# Plasmodium falciparum LCCL domain-containing protein (PF3D7_0109100)

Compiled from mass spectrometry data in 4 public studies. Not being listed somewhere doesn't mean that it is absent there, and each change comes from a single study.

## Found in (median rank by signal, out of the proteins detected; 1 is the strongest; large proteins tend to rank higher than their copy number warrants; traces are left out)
• stage V gametocytes [#100 of 2300 (1 study)]
• cultured cells [#850 of 4100 (1 study)]
• gametocytes [#2800 of 4300 (1 study)]

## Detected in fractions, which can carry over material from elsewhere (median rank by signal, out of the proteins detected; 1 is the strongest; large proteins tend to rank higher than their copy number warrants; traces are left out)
• gametocytes, 45-60% sucrose fraction [#10 of 1700 (1 study)]
• gametocytes, 35-45% sucrose fraction [#14 of 1700 (1 study)]
• gametocytes, 25-35% sucrose fraction [#55 of 1600 (1 study)]

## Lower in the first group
• GID1 knockout vs wild type, in Plasmodium falciparum parasites in cultured human red blood cells, whole cell lysate: 2.5-fold (n=5)
• GID2 knockout vs wild type, in Plasmodium falciparum parasites in cultured human red blood cells, whole cell lysate: 3.8-fold (n=5)
• GD1 knockout vs wild type, day 3, in Plasmodium falciparum gametocytes in cultured human red blood cells: 3.3-fold (n=5)
• GD1 knockout vs wild type, day 5, in Plasmodium falciparum gametocytes in cultured human red blood cells: 3.7-fold (n=5)

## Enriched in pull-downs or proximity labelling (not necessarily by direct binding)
• Pfs230-FLAG pull-down vs wild-type (untagged) pull-down, in anti-FLAG pull-downs from stage V gametocytes of Plasmodium falciparum NF54/iGP2: 2.8-fold (n=3)